**Chitooligosaccharide deacetylase ChbG (chbG), Escherichia coli**

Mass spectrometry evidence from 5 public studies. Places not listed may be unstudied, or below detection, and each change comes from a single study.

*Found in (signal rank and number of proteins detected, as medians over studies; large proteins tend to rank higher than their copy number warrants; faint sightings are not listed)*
* cultured cells; #1600 of 2500 (1 study)
* biofilm; #1500 of 2300 (1 study)

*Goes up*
* Escherichia coli clinical strain MS14384 cells; human serum vs RPMI medium, 2 h: 3.6x (n=6)

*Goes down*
* Escherichia coli K-12 MG1655 cells grown in Gutnick minimal medium and nitrogen-starved for 24 h; sdsR deletion vs wild type: 1.3x (n=3)
* Escherichia coli K-12 MG1655 cultures; 5x rnpA49 amplification vs rnpA49 parent, both at 40 C: 2.3x (n=2)